## Polar metabolites in left ventricle of men with ischaemic cardiomyopathy compared with male donor hearts

Left ventricular muscle from men whose hearts were explanted at transplantation for ischaemic cardiomyopathy was compared with that of histologically normal male donor hearts not used for transplantation. Ischaemic cardiomyopathy is heart failure caused by coronary artery disease. Metabolites were measured with a targeted positive-mode LC-MS/MS panel.

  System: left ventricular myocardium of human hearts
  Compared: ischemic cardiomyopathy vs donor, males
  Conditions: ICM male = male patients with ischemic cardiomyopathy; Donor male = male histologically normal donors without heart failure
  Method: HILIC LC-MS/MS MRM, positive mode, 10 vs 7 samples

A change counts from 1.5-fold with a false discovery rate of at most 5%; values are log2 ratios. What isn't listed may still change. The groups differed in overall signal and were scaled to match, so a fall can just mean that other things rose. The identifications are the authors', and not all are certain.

Of 60 compounds tested, 19 were higher and 2 lower in “ICM male” than in “Donor male”.

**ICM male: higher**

| name | log2 ratio | same direction in |
| --- | --- | --- |
| Cytidine | +2.8 | 10/10 |
| Cytosine | +2.5 | 10/10 |
| 2'-Deoxycytidine | +2.0 | 10/10 |
| Cysteamine | +1.9 | 10/10 |
| Citrulline | +1.5 | 10/10 |
| Ornithine | +1.5 | 10/10 |
| Serotonin | +1.5 | 10/10 |
| Cystamine | +1.4 | 10/10 |
| Isoleucine | +1.3 | 10/10 |
| Carnosine | +1.3 | 10/10 |
| Adenosine | +1.2 | 10/10 |
| Tryptophan | +1.1 | 10/10 |
| Thyroxine | +0.9 | 10/10 |
| Anserine | +0.9 | 10/10 |
| Arginine | +0.8 | 10/10 |
| α-Keto-δ-(NG,NG-dimethylguanidino)valeric acid | +0.8 | 8/10 |
| Leucine | +0.8 | 10/10 |
| Valine | +0.7 | 10/10 |
| NG-Monomethylarginine | +0.7 | 9/10 |

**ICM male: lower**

| metabolite | log2 ratio | same direction in |
| --- | --- | --- |
| CAR 5:0 | -3.8 | 10/10 |
| Asparagine | -0.8 | 10/10 |

The pyrimidine compounds cytidine, cytosine and 2'-deoxycytidine rise most. Several arginine and urea-cycle-related metabolites (ornithine, citrulline, arginine, NG-monomethylarginine) and the branched-chain amino acids are also higher, while CAR 5:0 drops more than tenfold. Male donor samples gave somewhat lower overall signal than the failing hearts, so small increases should be read with caution.